Ovary proteome of Aedes aegypti females retaining mature eggs compared with those still developing eggs [1-226 of 453]

Blood-fed female Aedes aegypti were denied water for egg-laying, a laboratory model of drought, so that they held their mature eggs in the ovaries. Their ovaries were compared with ovaries from blood-fed females still in the egg development phase. During retention the study identified two mosquito-specific, secreted proteins, tweedledee and tweedledum, that are needed to keep retained eggs viable. Their annotated names in the reference proteome are uncharacterized proteins.

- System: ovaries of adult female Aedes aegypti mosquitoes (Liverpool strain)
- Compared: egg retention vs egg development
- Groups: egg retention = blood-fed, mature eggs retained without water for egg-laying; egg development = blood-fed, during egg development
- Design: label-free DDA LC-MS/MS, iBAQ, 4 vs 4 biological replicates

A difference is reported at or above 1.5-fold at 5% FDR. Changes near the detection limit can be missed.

Of 1594 proteins compared, 223 were higher and 230 lower in “egg retention” than in “egg development”.

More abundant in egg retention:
- XP_021695286.1, mucin-2-like; 1300-fold
- XP_001650472.1, uncharacterized protein LOC5566109; 510-fold
- XP_021698213.1, synaptic vesicle membrane protein VAT-1 homolog-like; 85-fold
- XP_021711928.1, ribonucleoside-diphosphate reductase large subunit-like; 62-fold
- XP_001663424.2, acidic endochitinase SP2; 45-fold
- XP_001656658.2, melanization protease 1; 37-fold
- XP_001660447.1, glycogen debranching enzyme isoform X1; 33-fold
- XP_021710783.1, digestive cysteine proteinase 1 isoform X2; 29-fold
- XP_001654452.1, ruvB-like helicase 2; 28-fold
- XP_021697714.1, uncharacterized protein LOC5563800; 28-fold
- XP_001651817.1, histone acetyltransferase type B catalytic subunit; 28-fold
- XP_001663145.1, importin subunit alpha; 24-fold
- XP_001661591.1, juvenile hormone epoxide hydrolase 1; 23-fold
- XP_001660495.2, retinal dehydrogenase 1; 23-fold
- XP_021706580.1, general odorant-binding protein 45-like; 19-fold
- XP_001657714.1, DNA replication licensing factor Mcm7; 19-fold
- XP_001652504.2, DNA replication licensing factor Mcm2; 18-fold
- XP_021698818.1, receptor expression-enhancing protein 5 isoform X1; 17-fold
- XP_001652079.1, serine protease easter; 16-fold
- XP_001654683.1, gamma-soluble NSF attachment protein; 15-fold
- XP_001661342.2, 26S proteasome non-ATPase regulatory subunit 5; 14-fold
- XP_001650264.1, reticulon-1 isoform X1; 13-fold
- XP_021701382.1, glyoxylate reductase/hydroxypyruvate reductase isoform X2; 12-fold
- XP_021695850.1, glycerol-3-phosphate dehydrogenase; 12-fold
- XP_001661739.1, uncharacterized protein LOC5574939; 12-fold
- XP_001660577.1, phosphoglucomutase; 12-fold
- XP_001654921.2, rabankyrin-5; 11-fold
- XP_001648004.2, nuclear pore complex protein Nup107; 9.9-fold
- XP_001660945.11, 1,4-alpha-glucan-branching enzyme; 9.5-fold
- XP_021697111.1, putative glutamate synthase; 9.3-fold
- XP_021699396.1, phosphoribosyl pyrophosphate synthase-associated protein 2 isoform X2; 9.2-fold
- XP_021698338.1, tubulin alpha-8 chain; 8.7-fold
- XP_021707815.1, uncharacterized protein LOC110678777; 8.7-fold
- XP_021708096.1, uncharacterized protein LOC5564265 isoform X2; 8.6-fold
- XP_021704224.1, uncharacterized protein ZK1073.1 isoform X5; 8.4-fold
- XP_001651423.1, fructose-bisphosphate aldolase isoform X1; 8.2-fold
- XP_001657673.2, omega-amidase NIT2; 8.2-fold
- XP_001663402.2, probable ATP-dependent RNA helicase spindle-E; 8.1-fold
- XP_021707011.1, serine/threonine-protein phosphatase 2B catalytic subunit 3; 7.8-fold
- XP_001656656.2, melanization protease 1; 7.8-fold
- XP_021694960.1, probable alpha-aspartyl dipeptidase; 7.3-fold
- XP_001662584.2, general transcriptional corepressor trfA isoform X1; 6.8-fold
- XP_021699793.1, superoxide dismutase; 6.7-fold
- XP_001658619.1, malignant T-cell-amplified sequence 1 homolog; 6.5-fold
- XP_001663495.1, protein lethal(2)essential for life; 6.3-fold
- XP_001649762.2, ATP-dependent (S)-NAD(P)H-hydrate dehydratase; 6.2-fold
- XP_021711510.1, flap endonuclease 1; 6.2-fold
- XP_001660865.1, calcineurin subunit B type 2; 6.1-fold
- XP_021710814.1, protein NASP homolog; 6-fold
- XP_021712744.1, protein O-GlcNAcase; 5.9-fold
- XP_021713154.1, uncharacterized protein LOC5568719; 5.9-fold
- XP_001662466.1, DNA replication licensing factor Mcm5; 5.9-fold
- XP_021695701.1, glycogenin-1 isoform X25; 5.8-fold
- XP_001653657.3, peroxiredoxin-6; 5.6-fold
- XP_001655800.2, fumarylacetoacetase; 5.6-fold
- XP_001657884.2, regucalcin isoform X2; 5.5-fold
- XP_001648263.1, aromatic-L-amino-acid decarboxylase isoform X2; 5.5-fold
- XP_021699399.1, DNA replication licensing factor MCM4; 5.4-fold
- XP_011493157.1, uncharacterized protein LOC23687553; 5.2-fold
- XP_021706331.1, protein purity of essence; 5.2-fold
- XP_021705979.1, uncharacterized protein LOC5576268; 5.1-fold

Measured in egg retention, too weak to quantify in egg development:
- XP_021710784.1, uncharacterized protein LOC5567939; 4/4 replicates
- XP_001651406.2, heat shock protein 67B2; 4/4 replicates
- XP_001661124.2, general odorant-binding protein 45-like; 4/4 replicates
- XP_021712253.1, putative defense protein Hdd11-like; 4/4 replicates
- XP_001652677.1, heat shock protein 67B2; 4/4 replicates
- XP_001659010.1, uncharacterized protein LOC5570231; 4/4 replicates
- XP_021707151.1, GILT-like protein 1; 4/4 replicates
- XP_021695347.1, uncharacterized protein LOC110675228; 4/4 replicates
- XP_021696090.1, GTP cyclohydrolase 1 isoform X2; 4/4 replicates
- XP_021707836.1, uncharacterized protein LOC110678789; 4/4 replicates
- XP_021713023.1, glutamine synthetase 2 cytoplasmic isoform X3; 4/4 replicates
- XP_001658126.1, phosphoglycolate phosphatase 1B, chloroplastic; 4/4 replicates
- XP_021696763.1, protein yellow isoform X2; 4/4 replicates
- XP_021695232.1, non-classical arabinogalactan protein 31-like; 4/4 replicates
- XP_001662668.2, uncharacterized protein LOC5576475; 4/4 replicates
- XP_001653411.2, microtubule-associated protein RP/EB family member 1; 4/4 replicates
- XP_001660278.1, uncharacterized protein LOC5572183; 4/4 replicates
- XP_001663014.2, uncharacterized protein LOC5576917; 4/4 replicates
- XP_001657974.1, aurora kinase B; 4/4 replicates
- XP_001654675.1, glutathione S-transferase 1; 4/4 replicates
- XP_001651310.2, general odorant-binding protein 45-like; 4/4 replicates
- XP_001661703.2, general odorant-binding protein 67; 4/4 replicates
- XP_001649286.1, cyclin-dependent kinases regulatory subunit; 4/4 replicates
- XP_021700741.1, cholinesterase; 4/4 replicates
- XP_001662150.1, L-lactate dehydrogenase; 4/4 replicates
- XP_021695534.1, protein henna isoform X1; 4/4 replicates
- XP_021697746.1, glycerol kinase; 4/4 replicates
- XP_001655550.2, uncharacterized protein LOC5575173; 4/4 replicates
- XP_001657671.1, omega-amidase NIT2; 4/4 replicates
- XP_021706016.1, calpain-A isoform X2; 4/4 replicates
- XP_001661381.1, uncharacterized protein LOC5574346; 4/4 replicates
- XP_001653400.2, uncharacterized protein LOC5570921; 4/4 replicates
- XP_021710733.1, mucin-5AC-like; 4/4 replicates
- XP_021694532.1, serine protease snake-like isoform X3; 4/4 replicates
- XP_001655727.2, tryptase; 4/4 replicates
- XP_001648704.1, glycogen [starch] synthase; 4/4 replicates
- XP_001660334.1, ethanolamine kinase; 4/4 replicates
- XP_021704598.14-coumarate--CoAligase-lik, 4-coumarate--CoA ligase-like 7; 4/4 replicates
- XP_001662326.1, aminopeptidase N; 4/4 replicates
- XP_011493100.1, serine/threonine-protein kinase polo isoform X2; 4/4 replicates
- XP_001659861.2, uncharacterized protein LOC5571717; 4/4 replicates
- XP_021701024.1, very long-chain specific acyl-CoA dehydrogenase, mitochondrial; 4/4 replicates
- XP_001650332.1, tubulin beta chain isoform X1; 4/4 replicates
- XP_001647991.1, hydroxylysine kinase; 4/4 replicates
- XP_021709047.1, protein ELYS homolog isoform X2; 4/4 replicates
- XP_001661866.1, succinate--CoA ligase; 4/4 replicates
- XP_021698931.1, uncharacterized protein LOC5566023; 4/4 replicates
- XP_001660017.2, putative helicase mov-10-B.1 isoform X2; 4/4 replicates
- XP_021702533.1, UBX domain-containing protein 7; 4/4 replicates
- XP_001657478.1, alkaline phosphatase 4; 4/4 replicates
- XP_001652129.1, ribosome maturation protein SBDS; 4/4 replicates
- XP_001663217.2, putative helicase MOV-10; 4/4 replicates
- XP_021703782.1, stress-activated protein kinase JNK isoform X2; 4/4 replicates
- XP_001660001.1, NADH dehydrogenase [ubiquinone] 1 alpha subcomplex subunit 9, mitochondrial; 4/4 replicates
- XP_001648459.2, uncharacterized protein LOC5564122; 4/4 replicates
- XP_001648121.2, uncharacterized protein LOC5579808; 4/4 replicates
- XP_001653924.1, glyoxylate reductase/hydroxypyruvate reductase; 4/4 replicates
- XP_021695479.1, rho GTPase-activating protein 68F; 4/4 replicates
- XP_021704766.1, DNA-dependent protein kinase catalytic subunit; 4/4 replicates
- XP_021695997.1, proteoglycan 4 isoform X1; 4/4 replicates
- XP_001648767.2, uncharacterized protein LOC5564425; 4/4 replicates

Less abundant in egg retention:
- XP_021699476.1, Y-box factor homolog; 1100-fold
- XP_021694821.1, uridine phosphorylase 1 isoform X2; 80-fold
- XP_021707306.1, protein aubergine; 75-fold
- XP_001653056.1, SAFB-like transcription modulator; 67-fold
- XP_021705665.1, uncharacterized protein LOC5572990; 55-fold
- XP_021698459.1, zinc finger protein on ecdysone puffs isoform X2; 50-fold
- XP_001651200.1, THO complex subunit 4-A; 37-fold
- XP_001652180.1, probable serine/threonine-protein kinase DDB_G0282963; 36-fold
- XP_021706628.1, DNA-binding protein K10; 34-fold
- XP_001649029.3, chorion peroxidase-like; 32-fold
- XP_021693701.1, RNA-binding protein cabeza-like isoform X5; 32-fold
- XP_001658869.1, plasminogen activator inhibitor 1 RNA-binding protein; 31-fold
- XP_001654078.2, SAP domain-containing ribonucleoprotein; 26-fold
- XP_021713284.1, uncharacterized protein LOC5574048; 23-fold
- XP_001657837.1, serine/arginine-rich splicing factor 1A; 23-fold
- XP_011493439.1, spidroin-2 isoform X1; 21-fold
- XP_021701226.1, uncharacterized protein LOC5575681; 20-fold
- XP_011493693.1, vitelline membrane protein 15a-2; 20-fold
- XP_011493706.2, nucleolar and coiled-body phosphoprotein 1 isoform X2; 20-fold
- XP_021699170.1, nuclear pore complex protein Nup153 isoform X3; 19-fold
- XP_021706328.1, procollagen-lysine,2-oxoglutarate 5-dioxygenase 3; 19-fold
- XP_001649117.1, C-Myc-binding protein; 19-fold
- XP_001657115.1, heterogeneous nuclear ribonucleoprotein M isoform X2; 17-fold
- XP_021699380.1, phenoloxidase 2; 17-fold
- XP_001663929.2, NADH dehydrogenase [ubiquinone] iron-sulfur protein 4, mitochondrial; 17-fold
- XP_021705281.1, hrp65 protein isoform X1; 17-fold
- XP_001648073.2, brain acid soluble protein 1 isoform X2; 16-fold
- XP_011493383.1, translocon-associated protein subunit gamma; 16-fold
- XP_021694010.1, sorting nexin-12; 16-fold
- XP_021705025.1, histone H1-like; 14-fold
- XP_021698908.1, UPF0389 protein CG9231; 14-fold
- XP_001658356.1, H/ACA ribonucleoprotein complex subunit 3; 13-fold
- XP_001653077.1, RNA-binding protein 1 isoform X2; 13-fold
- XP_021693640.1, serine-arginine protein 55 isoform X2; 12-fold
- XP_011493524.1, RNA-binding protein Rsf1; 12-fold
- XP_021712996.1, heterogeneous nuclear ribonucleoprotein 87F; 11-fold
- XP_021694832.1, uncharacterized protein LOC5577042 isoform X2; 11-fold
- XP_021707995.1, uncharacterized protein LOC5565266; 11-fold
- XP_001653435.1, ATP-dependent RNA helicase DBP2; 10-fold
- XP_021702918.1, serine/arginine-rich splicing factor 2; 10-fold
- XP_001653165.1, probable small nuclear ribonucleoprotein Sm D1; 10-fold
- XP_001658306.1, ATP-dependent RNA helicase WM6; 10-fold
- XP_001657110.2, titin homolog isoform X2; 9.5-fold
- XP_021706424.1, uncharacterized protein LOC110678128; 9.4-fold
- XP_001662345.2, uncharacterized protein LOC5576001; 9.3-fold
- XP_021700107.1, heterogeneous nuclear ribonucleoprotein U; 9.3-fold
- XP_021711561.1, serine-arginine protein 55-like; 9-fold
- XP_011493455.1, probable splicing factor, arginine/serine-rich 6; 9-fold
- XP_021709749.1, far upstream element-binding protein 1; 8.9-fold
- XP_021698487.1, nucleobindin-2; 8.7-fold
- XP_021708817.1, protein 4.1 homolog isoform X2; 8.6-fold
- XP_001659230.1, pollen-specific leucine-rich repeat extensin-like protein 2; 8.3-fold
- XP_021697824.1, thioredoxin domain-containing protein 5 homolog; 8-fold
- XP_001648288.1, DNA polymerase V; 7.7-fold
- XP_001662844.1, adenylate kinase; 7.7-fold
- XP_021703758.1, S-adenosylmethionine synthase isoform X1; 7.5-fold
- XP_021706118.1, chromobox protein homolog 1; 7.5-fold
- XP_021696449.1, vigilin; 7.2-fold
- XP_021702045.1, CCHC-type zinc finger protein CG3800; 6.7-fold
- XP_011493218.1, probable 60S ribosomal protein L37-A; 6.7-fold
- XP_001660162.2, probable phosphomannomutase; 6.6-fold

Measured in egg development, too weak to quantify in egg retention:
- XP_001654695.2, histone H1, gonadal; 4/4 replicates
- XP_001647607.2, probable chitinase 10; 4/4 replicates
- XP_001662258.1, nucleolin; 4/4 replicates
- XP_001656491.2, alcohol dehydrogenase; 4/4 replicates
- XP_001653420.2, uncharacterized protein LOC5570953; 4/4 replicates
- XP_001657237.1, RNA-binding protein lark; 4/4 replicates
- XP_021701852.1, protein held out wings; 4/4 replicates
- XP_001662293.1, ribosome biogenesis regulatory protein homolog; 4/4 replicates
- XP_021703594.1, uncharacterized protein LOC5572076; 4/4 replicates
- XP_021713412.1, polyadenylate-binding protein-interacting protein 2; 4/4 replicates
- XP_001650495.1, 39S ribosomal protein L42, mitochondrial; 4/4 replicates
- XP_001657473.1, protein LTV1 homolog; 4/4 replicates
- XP_001649130.1, protein canopy homolog 4; 4/4 replicates
- XP_021704020.1, putative E3 ubiquitin-protein ligase UBR7; 4/4 replicates
- XP_001656295.1, box C/D snoRNA protein 1; 4/4 replicates
- XP_021703526.1, forkhead box protein E3 isoform X4; 4/4 replicates
- XP_001651427.1, alpha-tocopherol transfer protein-like isoform X1; 4/4 replicates
- XP_001662894.2, chromatin target of PRMT1 protein; 4/4 replicates
- XP_001652111.2, uncharacterized protein LOC5568175; 4/4 replicates
- XP_021693845.1, guanine deaminase; 4/4 replicates
- XP_001648904.1, terminal uridylyltransferase Tailor; 4/4 replicates
- XP_001659742.2, 28S ribosomal protein S18c, mitochondrial; 4/4 replicates
- XP_001655519.1, acetyl-coenzyme A synthetase; 4/4 replicates
- XP_001651787.2, interleukin enhancer-binding factor 2 homolog; 4/4 replicates
- XP_001652092.1, uncharacterized protein LOC5568146; 4/4 replicates
- XP_001656001.1, uncharacterized protein LOC5576223; 4/4 replicates
- XP_021709759.1, cytoplasmic polyadenylation element-binding protein 1; 4/4 replicates
- XP_001657976.1, splicing factor U2af 38 kDa subunit; 4/4 replicates
- XP_001657521.1, nuclear cap-binding protein subunit 2; 4/4 replicates
- XP_001658748.2, glutathione S-transferase E14; 4/4 replicates
- XP_021713310.1, polypyrimidine tract-binding protein 2 isoform X8; 4/4 replicates
- XP_001650674.2, terminal uridylyltransferase cid1; 4/4 replicates
- XP_001656102.1, uncharacterized protein LOC5576364; 4/4 replicates
- XP_021703191.1, nipped-B protein; 4/4 replicates
- XP_001650205.1, ribosome biogenesis protein WDR12 homolog; 4/4 replicates
- XP_021705206.1, uncharacterized protein LOC5563971; 4/4 replicates
- XP_021708541.1, transcription factor GAGA isoform X2; 4/4 replicates
- XP_021706755.1, ribosomal RNA processing protein 1 homolog isoform X1; 4/4 replicates
- XP_001659039.2, ribosomal L1 domain-containing protein CG13096; 4/4 replicates
- XP_021712980.15'-3'exoribonuclease2homol, 5-3 exoribonuclease 2 homolog; 4/4 replicates
- XP_021710070.1, ubiquitin conjugation factor E4 B; 4/4 replicates
- XP_021700749.1, superkiller viralicidic activity 2-like 2; 4/4 replicates
- XP_001649467.1, nuclear pore complex protein Nup214; 4/4 replicates

Uncharacterized protein LOC5566109 and acidic endochitinase SP2 rise strongly during retention, and both stay high after laying rather than leaving with the eggs, consistent with expression in somatic ovarian tissue. Replication licensing factors Mcm2 and Mcm7 and glycogen metabolism enzymes (glycogen debranching enzyme, branching enzyme, phosphoglucomutase) also rise, along with two small heat shock proteins 67B2 that were not detected during development. RNA-binding and splicing proteins such as Y-box factor, aubergine, SAFB-like modulator and serine/arginine-rich splicing factor 1A fall, as do some chorion and vitelline membrane proteins.